== V5IFS7, Cytochrome b-c1 complex subunit Rieske, mitochondrial in Ixodes ricinus ==

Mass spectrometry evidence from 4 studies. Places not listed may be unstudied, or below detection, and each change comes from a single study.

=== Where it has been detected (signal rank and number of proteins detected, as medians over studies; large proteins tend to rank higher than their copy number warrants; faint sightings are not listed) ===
midgut  no. 180 of 810 (4 studies, 120 to 230)

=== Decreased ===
fully fed vs unfed [midgut of Ixodes ricinus nymphs]: 3.6× (n=3)
4 days after detachment vs unfed [midgut of adult female Ixodes ricinus ticks]: 2.7× (n=3)
6 days after detachment vs unfed [midgut of adult female Ixodes ricinus ticks]: 2.1× (n=3)
11 days after detachment vs unfed [midgut of adult female Ixodes ricinus ticks]: 2.8× (n=3)